Pxdn Peroxidasin, Cricetulus griseus

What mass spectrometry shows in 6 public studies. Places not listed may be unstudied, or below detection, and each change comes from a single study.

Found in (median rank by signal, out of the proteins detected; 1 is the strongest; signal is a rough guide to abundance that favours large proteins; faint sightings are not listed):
CHO-K1GS cells  rank 260 of 4700 (1 study)
CHO cells  rank 390 of 1100 (1 study)
CHO-K1 cells  rank 1500 of 4400 (3 studies, 720 to 2700)

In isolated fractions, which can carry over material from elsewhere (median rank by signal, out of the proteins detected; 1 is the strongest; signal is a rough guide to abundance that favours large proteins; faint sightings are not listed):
CHO-K1 cells, extracellular vesicles  rank 5 of 280 (1 study)
CHO-K1 cells, microvesicles  rank 47 of 300 (1 study)
CHO cells, culture medium  rank 160 of 1400 (1 study)

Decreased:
concentrated feed (hyperosmolality) vs control medium addition, day 8 — CHO DP-12 cells in fed-batch suspension culture, day 8 — 1.5-fold (n=4)
stationary phase (168 h) vs exponential growth phase (96 h) — non-antibody-producing CHO-K1GS cells grown in shake-flask culture — 3.7-fold (n=4)

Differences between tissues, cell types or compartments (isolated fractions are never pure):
small extracellular vesicles vs microvesicles, logarithmic phase — Cricetulus griseus CHO-K1 cells — 12-fold higher (n=2)
small extracellular vesicles vs microvesicles, late death phase — Cricetulus griseus CHO-K1 cells — 47-fold higher (n=2)
small extracellular vesicles vs soluble host cell protein, logarithmic phase — Cricetulus griseus CHO-K1 cells — 40-fold higher (n=2)
small extracellular vesicles vs soluble host cell protein, late death phase — Cricetulus griseus CHO-K1 cells — 7.9-fold higher (n=2)